== Mdp1 (Magnesium-dependent phosphatase 1), Mus musculus [Q9D967] ==

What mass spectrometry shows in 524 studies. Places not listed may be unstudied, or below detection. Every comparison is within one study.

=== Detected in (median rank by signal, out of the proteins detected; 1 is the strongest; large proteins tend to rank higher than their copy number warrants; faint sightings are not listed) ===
- mast cells [rank 770 of 6600 (1 study)]
- rectus femoris muscle [rank 620 of 2700 (1 study)]
- soleus muscle [rank 790 of 4200 (7 studies, 530 to 2400)]
- left ventricle [rank 840 of 4700 (6 studies, 380 to 1200)]
- jejunum [rank 900 of 5400 (3 studies, 610 to 2400)]
- heart [rank 780 of 3700 (31 studies, middle half 650 to 1100)]
- right ventricle [rank 950 of 4800 (4 studies, 400 to 1300)]
- glomerulus [rank 1100 of 6100 (3 studies, 710 to 2700)]
- intestine [rank 1200 of 6000 (4 studies, 770 to 2900)]
- saliva [rank 810 of 2700 (1 study)]
- intestinal epithelial cells [rank 1300 of 7300 (1 study)]
- cardiac outflow tract [rank 1300 of 6200 (1 study)]
- muscle [rank 970 of 3500 (2 studies, 710 to 1200)]
- heart infarct border zone [rank 890 of 2900 (1 study)]
- sciatic nerve [rank 1200 of 5500 (6 studies, 770 to 2200)]
- marginal zone B cells [rank 1200 of 4900 (1 study)]
- splenic marginal zone B cells [rank 1200 of 4900 (1 study)]
- spinal cord stem cell cultures [rank 1500 of 7700 (1 study)]
- gonadal adipose tissue [rank 1400 of 6400 (1 study)]
- skeletal muscle [rank 1000 of 3200 (14 studies, middle half 730 to 1200)]
- stomach [rank 1600 of 7700 (3 studies, 1100 to 2400)]
- peritoneal macrophages [rank 1500 of 6800 (1 study)]
- sublingual gland [rank 1100 of 3900 (1 study)]
- heart left ventricle [rank 930 of 2500 (6 studies, 770 to 1400)]
- spleen T cells [rank 1100 of 3300 (1 study)]
- T-cell blasts [rank 1200 of 4100 (1 study)]
- right atrium [rank 1400 of 5500 (1 study)]
- intestinal crypts [rank 1200 of 4100 (1 study)]
- splenic red pulp macrophages [rank 1500 of 6400 (1 study)]
- hepatoma cells [rank 1800 of 8600 (1 study)]
- left atrium [rank 1400 of 5500 (1 study)]
- gastrocnemius muscle [rank 1100 of 3100 (6 studies, 660 to 1600)]
- large intestine [rank 1700 of 7300 (1 study)]
- spleen [rank 1600 of 6600 (11 studies, middle half 1400 to 2400)]
- subcutaneous white adipose tissue [rank 1600 of 6100 (3 studies, 1200 to 1900)]
- gonadal white adipocytes [rank 1800 of 7600 (1 study)]
- bEnd.3 cells [rank 1500 of 5300 (2 studies, 1200 to 1700)]
- CD8+ T cells [rank 1600 of 6500 (12 studies, middle half 1400 to 2400)]
- nucleus accumbens [rank 1500 of 5400 (1 study)]
- spermatocytes [rank 1700 of 7000 (1 study)]
- thymus [rank 1600 of 5700 (2 studies, 1500 to 1600)]
- skin [rank 1500 of 5400 (2 studies, 1400 to 1700)]
- quadriceps muscle [rank 1200 of 3100 (3 studies, 470 to 1200)]
- granulosa cells [rank 1200 of 3200 (1 study)]
- naive CD8+ T cells [rank 1400 of 4700 (2 studies, 1400 to 1500)]
- peripheral nerve [rank 1100 of 2900 (1 study)]
- adipose tissue [rank 1700 of 6500 (1 study)]
- microglia [rank 1700 of 6000 (7 studies, 1300 to 2100)]
- tibialis anterior muscle [rank 1100 of 2400 (2 studies, 960 to 1200)]
- naive CD4+ T cells [rank 1300 of 3500 (4 studies, 770 to 2100)]
- cortex [rank 1600 of 5400 (2 studies, 1100 to 2200)]
- embryonic cerebral cortex [rank 1800 of 6200 (2 studies, 1300 to 2200)]
- frontal cortex [rank 1700 of 5400 (2 studies)]
- subcutaneous adipose tissue [rank 1800 of 6200 (2 studies, 790 to 2800)]
- submandibular gland [rank 1400 of 3900 (1 study)]
- Paneth cells (Mus musculus with Salmonella enterica) [rank 1600 of 4600 (1 study)]
- circle of Willis [rank 1500 of 4000 (1 study)]
- back skin [rank 1400 of 3600 (1 study)]
- hematopoietic stem cells [rank 1700 of 5100 (2 studies, 780 to 2600)]
- kidney [rank 1800 of 5800 (18 studies, middle half 1500 to 2300)]
- dentate gyrus [rank 1500 of 3800 (2 studies, 1100 to 1800)]
- cecum [rank 1600 of 4200 (1 study)]
- cerebellum [rank 1900 of 6600 (5 studies, 1800 to 3800)]
- epididymal white adipose tissue [rank 1800 of 5500 (4 studies, 1300 to 2900)]
- pancreatic islets [rank 2100 of 7200 (4 studies, 1400 to 5300)]
- activated B cells [rank 2200 of 7800 (2 studies, 1600 to 2700)]
- activated CD4+ T cells [rank 1700 of 4600 (2 studies, 1300 to 2100)]
- triceps brachii muscle [rank 1100 of 2000 (1 study)]
- lens fiber cells [rank 1200 of 2300 (1 study)]
- cardiomyocytes [rank 1100 of 1800 (3 studies, 670 to 2100)]
- retinal progenitor cells [rank 1800 of 4700 (1 study)]
- lung [rank 1900 of 5800 (17 studies, middle half 1500 to 2200)]
- alveolar macrophages [rank 1600 of 4000 (1 study)]
- cortical cultures [rank 1700 of 4200 (1 study)]
- Paneth cells [rank 1800 of 4600 (1 study)]
- spinal cord [rank 1900 of 5400 (2 studies, 1500 to 2400)]
- hypothalamus [rank 2100 of 6300 (6 studies, 1300 to 3500)]
- brain [rank 1900 of 5400 (35 studies, middle half 1600 to 2600)]
- aorta [rank 1800 of 4400 (3 studies, 1400 to 1800)]
- neocortex [rank 1900 of 5100 (1 study)]
- Th17 cells [rank 1500 of 3100 (1 study)]
- muscle-tendon junction [rank 1500 of 3400 (1 study)]
- C2C12 myotubes [rank 1600 of 3700 (4 studies, 550 to 3100)]
- pancreas [rank 2300 of 7400 (2 studies, 2200 to 2400)]
- forepaw [rank 1600 of 3500 (1 study)]
- hippocampus [rank 1900 of 4900 (26 studies, middle half 1600 to 2200)]
- type II pneumocytes [rank 1100 of 1600 (1 study)]
- neural retina [rank 2200 of 6200 (2 studies, 1400 to 2900)]
- cortical cultures (Mus musculus with Human alphaherpesvirus 1) [rank 1800 of 4100 (1 study)]
- astrocytes [rank 2300 of 6800 (2 studies, 1700 to 2900)]
- γδT17 cells [rank 2200 of 6100 (1 study)]
- Th2 cells [rank 2400 of 7200 (1 study)]
- colon [rank 1800 of 3900 (9 studies, middle half 1500 to 2000)]
- paw skin [rank 2400 of 6900 (2 studies, 2300 to 2500)]
- urine [rank 1300 of 2000 (1 study)]
- calvarial osteoblasts [rank 2000 of 4800 (1 study)]
- natural killer cells [rank 2000 of 4600 (2 studies, 1100 to 2900)]
- striatum [rank 2200 of 5700 (7 studies, 1700 to 4700)]
- renal proximal tubule cells [rank 1300 of 2000 (1 study)]
- small intestine [rank 2400 of 6900 (1 study)]
- lung fibroblasts [rank 2500 of 7100 (1 study)]
- retina [rank 2000 of 4600 (6 studies, 1800 to 3300)]
- CD4+ T cells [rank 2500 of 7100 (7 studies, 1200 to 3400)]
- cerebral cortex [rank 2400 of 6700 (8 studies, middle half 2300 to 2900)]
- visceral adipose tissue [rank 2400 of 6300 (2 studies, 2000 to 2800)]
- olfactory bulb [rank 1800 of 3600 (3 studies, 1500 to 1900)]
- liver [rank 2200 of 5300 (59 studies, middle half 1800 to 2600)]
- bone marrow [rank 2600 of 7600 (2 studies, 1900 to 3400)]
- neural stem cells [rank 1900 of 4000 (3 studies, 1800 to 2500)]
- prostate [rank 1700 of 3100 (2 studies)]
- pancreatic epithelial cells [rank 2200 of 5400 (1 study)]
- tendon [rank 1900 of 3600 (1 study)]
- embryonic stem cells [rank 2400 of 5900 (14 studies, middle half 1800 to 3100)]
- induced regulatory T cells [rank 1900 of 3800 (1 study)]
- bone marrow-derived macrophages [rank 2400 of 6200 (8 studies, middle half 1900 to 2900)]
- cytotoxic T cells [rank 2500 of 6600 (5 studies, 2300 to 3400)]
- brown adipose tissue [rank 2300 of 5300 (6 studies, 1600 to 3700)]
- primary hepatocytes [rank 2200 of 4900 (2 studies, 1400 to 3000)]
- diaphragm [rank 2500 of 6100 (1 study)]
- leukemia stem cells [rank 2500 of 6100 (2 studies, 2400 to 2500)]
- activated T cells [rank 1500 of 2300 (1 study)]
- MIN6 cells [rank 2900 of 8300 (1 study)]
- somites [rank 2800 of 7500 (1 study)]
- peritoneal mast cells [rank 2200 of 4700 (1 study)]
- bone marrow pro/pre-B cells [rank 2100 of 4200 (1 study)]
- macrophages [rank 2400 of 5500 (2 studies, 2400 to 2500)]
- dentate gyrus granule cell layer [rank 2000 of 3700 (1 study)]
- midbrain [rank 2400 of 5100 (1 study)]
- bone marrow monocytes [rank 2100 of 4100 (1 study)]
- cortical GFP-negative cells [rank 1900 of 3200 (1 study)]
- ovary [rank 2800 of 6900 (2 studies, 1500 to 4000)]
- prefrontal cortex [rank 2500 of 5600 (4 studies, 2300 to 3100)]
- RAW264.7 cells [rank 2500 of 5700 (2 studies, 2400 to 2700)]
- anterior presomitic mesoderm [rank 2900 of 7500 (1 study)]
- medial prefrontal cortex [rank 1700 of 2400 (1 study)]
- colon epithelial cells [rank 2800 of 6800 (3 studies, 2600 to 3500)]
- brain endothelial cells [rank 2700 of 6400 (2 studies, 2300 to 3100)]
- head [rank 2600 of 5800 (1 study)]
- AML12 cells [rank 2600 of 5800 (2 studies, 2500 to 2800)]
- testis [rank 2700 of 5900 (7 studies, 1100 to 4800)]
- posterior presomitic mesoderm [rank 3000 of 7400 (1 study)]
- corpus callosum [rank 2500 of 5100 (2 studies)]
- hepatocytes [rank 2700 of 5800 (4 studies, 1100 to 4300)]
- liver sinusoidal endothelial cells [rank 2900 of 6500 (1 study)]
- T cells [rank 2300 of 4000 (3 studies, 1100 to 2400)]
- dorsal root ganglion [rank 3200 of 7900 (3 studies, 3000 to 4000)]
- thalamus [rank 3400 of 8800 (1 study)]
- blood basophils [rank 2200 of 3700 (1 study)]
- cortical neurons [rank 2800 of 5800 (4 studies, 2400 to 3700)]
- activated splenocytes [rank 2600 of 5000 (1 study)]
- proximal colon [rank 2900 of 5900 (1 study)]
- hippocampal CA pyramidal cell layer [rank 2300 of 3800 (1 study)]
- sperm [rank 2500 of 4600 (2 studies, 2300 to 2700)]
- fetal liver HSPCs [rank 2100 of 3300 (1 study)]
- lung neutrophils [rank 2500 of 4200 (1 study)]
- neuroblastoma tumor [rank 3500 of 8200 (2 studies, 3000 to 4000)]
- distal colon [rank 3000 of 6000 (1 study)]
- Ba/F3 cells [rank 2400 of 3900 (2 studies, 1800 to 3000)]
- embryonic fibroblasts [rank 3100 of 6500 (15 studies, middle half 2200 to 3800)]
- gastric epithelial cells [rank 2600 of 4400 (1 study)]
- ventral tegmental area [rank 2200 of 3200 (1 study)]
- pluripotent stem cells [rank 3300 of 7000 (1 study)]
- B cells [rank 3300 of 6800 (2 studies, 2000 to 4500)]
- skin fibroblasts [rank 2900 of 5400 (1 study)]
- mammary xenograft tumor (Homo sapiens with Mus musculus) [rank 3600 of 8100 (1 study)]
- embryo head [rank 3400 of 7400 (1 study)]
- hippocampal neurons [rank 3400 of 7300 (2 studies, 1600 to 5200)]
- Hepa 1-6 cells [rank 3100 of 6100 (2 studies, 2300 to 3900)]
- blastocyst [rank 2700 of 4400 (3 studies, 1000 to 3300)]
- intestinal organoids [rank 2900 of 5300 (2 studies, 2700 to 3100)]
- embryo [rank 2900 of 5400 (2 studies, 2600 to 3200)]
- liver endothelial cells [rank 2600 of 4100 (1 study)]
- preosteoclasts [rank 3000 of 5600 (1 study)]
- peritoneal exudate cells [rank 2800 of 4700 (1 study)]
- blood progenitor cells [rank 3700 of 8300 (1 study)]
- preCFU-E bone marrow progenitors [rank 2700 of 4400 (1 study)]
- pericytes [rank 2900 of 5000 (1 study)]
- podocytes [rank 2400 of 3500 (1 study)]
- alveolar type 2 cells [rank 2500 of 3700 (1 study)]
- lung tumor [rank 2900 of 5000 (2 studies, 2800 to 3100)]
- primary myoblasts [rank 3200 of 6000 (1 study)]
- cortico-hippocampal neurons [rank 2600 of 3800 (1 study)]
- spleen B cells [rank 3200 of 5900 (2 studies, 2600 to 3900)]
- round spermatids [rank 3300 of 6100 (2 studies, 3200 to 3500)]
- NIH-3T3 cells [rank 3500 of 6800 (2 studies, 3200 to 3900)]
- immortalized bone marrow-derived macrophages [rank 3100 of 5100 (3 studies, 2000 to 3500)]
- small cell lung cancer cells [rank 3400 of 5700 (1 study)]
- B16-F10 cells [rank 3900 of 7400 (1 study)]
- C2C12 cells [rank 3500 of 6100 (2 studies, 2900 to 4100)]
- Neuro-2a cells [rank 3800 of 7200 (2 studies, 2600 to 5100)]
- liver-recruited macrophages [rank 3100 of 4600 (1 study)]
- AML cells [rank 3500 of 5600 (1 study)]
- cortical neurons (Mus musculus with West Nile virus) [rank 3200 of 4800 (1 study)]
- NSC-34 cells [rank 3700 of 6300 (1 study)]
- cortical astrocytes [rank 3800 of 6500 (1 study)]
- colon epithelium (Mus musculus with Citrobacter rodentium) [rank 3700 of 6300 (1 study)]
- gastruloids [rank 3300 of 5000 (1 study)]
- CGR8 cells [rank 3700 of 6000 (1 study)]
- BV-2 cells [rank 4300 of 8100 (1 study)]
- pancreatic cancer organoids [rank 3400 of 5100 (1 study)]
- pancreatic cancer cells [rank 4100 of 7100 (1 study)]
- small intestine epithelium [rank 3400 of 4900 (1 study)]
- spermatogonia [rank 4200 of 7300 (1 study)]
- MutuDC cells [rank 4000 of 6400 (1 study)]
- primary neurons [rank 4800 of 9200 (1 study)]
- BMA3.1A7 cells [rank 3800 of 5500 (1 study)]
- glomeruli [rank 5000 of 9700 (1 study)]
- lymph node T cells [rank 4300 of 7000 (1 study)]
- ileum [rank 4000 of 6100 (1 study)]
- N9 microglia [rank 4100 of 6300 (1 study)]
- forebrain [rank 4500 of 7600 (1 study)]
- bone marrow inflammatory monocytes [rank 4400 of 6700 (1 study)]
- cultured microglia [rank 4500 of 7000 (1 study)]
- IMG microglial cells [rank 4900 of 7700 (2 studies, 4800 to 5100)]
- fibroblasts [rank 5200 of 7900 (1 study)]
- spinal cord macrophages [rank 5600 of 8400 (1 study)]

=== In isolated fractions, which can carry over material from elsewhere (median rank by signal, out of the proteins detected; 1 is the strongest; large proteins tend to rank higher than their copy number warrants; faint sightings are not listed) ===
- gonadal white adipocytes, culture medium [rank 920 of 6900 (1 study)]
- bone marrow, cytoplasm [rank 1200 of 7300 (1 study)]
- mesothelial cells, cytosol [rank 900 of 4200 (1 study)]
- cortical neuron neurites, neurites [rank 970 of 4500 (1 study)]
- skeletal muscle, soluble fraction [rank 850 of 3100 (1 study)]
- hippocampus, cytosol [rank 1500 of 7800 (1 study)]
- kidney, nuclear extract [rank 1500 of 7200 (1 study)]
- cortical neuron soma, soma [rank 1400 of 5800 (1 study)]
- heart, membranes [rank 1300 of 4900 (1 study)]
- small intestinal epithelial cells, cytosol [rank 1400 of 4900 (1 study)]
- brain microvessels, microvascular fragments [rank 1800 of 9100 (1 study)]
- cerebral cortex, cytosol [rank 1800 of 8200 (1 study)]

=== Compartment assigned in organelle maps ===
- cytoplasm [liver]

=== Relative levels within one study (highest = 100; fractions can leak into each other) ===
- spleen 100, thymus 98, lung 36
- microglia 100, BV-2 cells 12, cultured microglia 10
- heart 100, skeletal muscle 55, gonadal adipose tissue 39, subcutaneous white adipose tissue 35, down to stomach 19
- sciatic nerve 100, dorsal spinal cord 62, paw skin 38, dorsal root ganglion 31
- fractions of neural stem cells: cytosol 100, whole 61, nucleus 13
- fractions of 4T1 cells: motile vesicles 100, large extracellular vesicles 37, small extracellular vesicles 37, blebbisomes 36, down to 2800 g pellet 28

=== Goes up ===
- trametinib plus nintedanib (3 days) vs untreated, in secreted proteins in concentrated culture supernatant of mouse 9091 pancreatic cancer cells: 1.7-fold (n=3)
- 96 h vs 0 h, in mouse embryonic stem cell-derived gastruloids: 1.5-fold (n=3)
- 120 h vs 0 h, in mouse embryonic stem cell-derived gastruloids: 1.7-fold (n=3)
- Rbm20-R636Q homozygous (DCM) vs wild type, both given PBS, in hearts of mice: 1.3-fold (n=4)
- differentiated enterocyte-like state (Wnt inhibition with IWP-2) vs crypt-like state (Wnt stimulation with CHIR99021), in mini-gut organoids grown from mouse Lgr5+ intestinal stem cells in Matrigel: 2-fold (n=3)
- differentiated (Wnt inhibition, IWP-2) vs crypt-like (Wnt stimulation, CHIR99021), in mini-gut organoids grown in Matrigel from mouse Lgr5+ intestinal stem cells: 2.3-fold (n=3)
- 4-OHT-induced Cdk8 deletion (Cdk8/19 knockout) vs ethanol vehicle, in small intestinal organoids from VillinCreER T2 Cdk8 flox/flox Cdk19 knockout mice: 1.5-fold (n=3)
- IgE, IL-4 and IL-33 vs untreated, in cultured primary mouse mast cells: 1.6-fold (n=4)
- tirapazamine-resistant subline (kept in 5 µM tirapazamine) vs parental line, in mouse MH22a hepatoma cells: 1.4-fold (n=3)
- postnatal day 15 vs day 10, in oocytes isolated from mouse ovaries: 1.6-fold (n=6)

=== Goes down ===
- LPS + IL-4 stimulation vs naive, in primary B cells from mouse lymph nodes, activated in culture: 2.3-fold (n=3)
- LPS and IL-4 (24 h) vs naive, in CD19+ B cells sorted from lymph nodes of adult C57BL/6 mice: 2.2-fold (n=3)
- anti-CD40 + IL-4 (40 h) vs naive, in B cells purified from lymph nodes of adult C57BL/6 mice: 2-fold (n=3)
- anti-IgM (40 h) vs naive, in B cells purified from lymph nodes of adult C57BL/6 mice: 1.7-fold (n=3)
- anti-IgM + anti-CD40 (40 h) vs naive, in B cells purified from lymph nodes of adult C57BL/6 mice: 1.9-fold (n=3)
- anti-IgM + anti-CD40 + IL-4 (40 h) vs naive, in B cells purified from lymph nodes of adult C57BL/6 mice: 2-fold (n=3)
- anti-IgM + IL-4 (40 h) vs naive, in B cells purified from lymph nodes of adult C57BL/6 mice: 2.1-fold (n=3)
- methyl beta-cyclodextrin (24 h) vs vehicle, in membrane fraction of bone marrow cells from INR leukemic mice cultured ex vivo: 1.5-fold (n=3)
- Compound 27 Elovl1 inhibitor (7 days) vs vehicle, in membrane fraction of bone marrow cells from INR leukemic mice co-cultured with bone marrow endothelial cells: 3.6-fold (n=3)
- sorafenib vs DMSO, in C2C12 mouse myotubes: 1.5-fold (n=3)
- CD3/CD28 activation for 24 h vs non-stimulated, empty vector, in primary CD4+ T cells from mice transduced with an empty vector: 1.7-fold (n=4)
- CD3/CD28 activation for 48 h vs non-stimulated, empty vector, in primary CD4+ T cells from mice transduced with an empty vector: 2.3-fold (n=4)
- CD3/CD28 stimulation for 48 h vs not stimulated, Foxk1 knockout, in CD8+ T cells from wild-type mice: 5-fold (n=4)
- wild-type C. rodentium-attached cells (6 dpi) vs uninfected, in EpCAM+ colonic epithelial cells sorted from distal colon of C57BL/6 mice: 2.6-fold (n=3)
- CRM12 C. rodentium-attached cells (6 dpi) vs uninfected, in EpCAM+ colonic epithelial cells sorted from distal colon of C57BL/6 mice: 2.3-fold (n=3)
- 48 h vs 0 h, in mouse embryonic stem cell-derived gastruloids: 1.6-fold (n=3)
- Taz knockout vs wild type, both on regular chow, in heart of mice fed regular chow or nicotinamide riboside chow: 1.6-fold (n=6)
- LPS (24 h) vs untreated, in Kdm5b knockout cells, in immortalized adult-derived mouse microglial (IMG) cells: 2.2-fold (n=3)
- LPS (6 h) vs untreated, in immortalised bone marrow-derived macrophages (iBMDM) from mice, control sgRNA: quantified only in WT untreated (n=4)
- LPS (24 h) vs untreated, in immortalized mouse macrophages (wild type): 3.3-fold (n=3)
- wild-type Citrobacter rodentium infection vs uninfected, in intestinal epithelial cells isolated from the colon of mice: 1.5-fold (n=2)
- liver-specific Lonp1 knockout vs wild type, in liver of mice: 1.5-fold (n=3)
- 24 h activation with anti-CD3/CD28 vs resting, young mice, in naive CD4+ T cells purified from spleens of mice: 2.1-fold (n=3)
- postnatal day 5 vs day 2, in oocytes isolated from mouse ovaries: 3-fold (n=6)
- LPS vs untreated, in ROSA control knockout cells, in RAW264.7-Dox-Cas9 mouse macrophage cells with Cas9 induced by doxycycline: 1.8-fold (n=3)
- fluvastatin pre-treatment vs none, both LPS + IL-4 in cholesterol-free medium, in splenic B cells from adult C57BL/6J mice: 2.4-fold (n=4)
- activated (CD11a-positive) vs control (CD11a-negative) CD4+ T cells, in wild-type mice, in flow-sorted splenic CD4+ T cells from Plasmodium chabaudi-infected mice at day 6 of infection: 1.8-fold (n=3)
- activated (CD11a-positive) vs control (CD11a-negative) CD4+ T cells, in P2rx7 knockout mice, in flow-sorted splenic CD4+ T cells from Plasmodium chabaudi-infected mice at day 6 of infection: 2.7-fold (n=3)

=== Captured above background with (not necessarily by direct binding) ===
- APEX2 labeling vs APEX2-negative control, in streptavidin pull-downs from striatum of adult mice with APEX2 expressed in dopaminergic neurons: quantified only in Str APEX2 (n=4)

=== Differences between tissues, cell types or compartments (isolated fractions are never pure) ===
- MoVes vs small EVs, in extracellular vesicles from mouse 4T1 breast cancer cells: 2.9-fold higher (n=3)
- MoVes vs large EVs, in extracellular vesicles from mouse 4T1 breast cancer cells: 2.2-fold higher (n=3)
- brain capillary fraction vs whole brain lysate, in Mus musculus: 5.9-fold lower (n=4)
- cerebellum vs frontal cortex, in Mus musculus: 1.6-fold lower (n=8)
- dorsal spinal cord vs dorsal root ganglia, in Mus musculus: 2-fold higher (n=6)
- kidney vs liver, ZT4, in Mus musculus nuclear extract: 3-fold higher (n=3)
- kidney vs liver, ZT7, in Mus musculus nuclear extract: 2.2-fold higher (n=3)
- Lgr5-high cells vs Lgr5-low cells, in Mus musculus: 1.6-fold lower (n=12)
- liver vs brain, in Mus musculus: 1.6-fold lower (n=2)
- nucleus vs whole cell input, in mouse neural stem cells: 4.9-fold lower (n=4)
- nucleus vs cytosol, in mouse neural stem cells: 8.1-fold lower (n=4)
- preCFU-E vs preMegE, both wild type, in Mus musculus: 1.5-fold higher (n=3)
- right atrium vs right ventricle, in heart tissue of mice: 1.9-fold lower (n=3)
- TIS vs parental cell lysate, in Mus musculus T-cell blasts: 3.5-fold lower (n=3)
- exosomes vs parental cell lysate, in Mus musculus T-cell blasts: 100-fold lower (n=3)
- exosomes vs parental cell lysate, in Mus musculus T-cell blasts: 2.2-fold lower (n=3)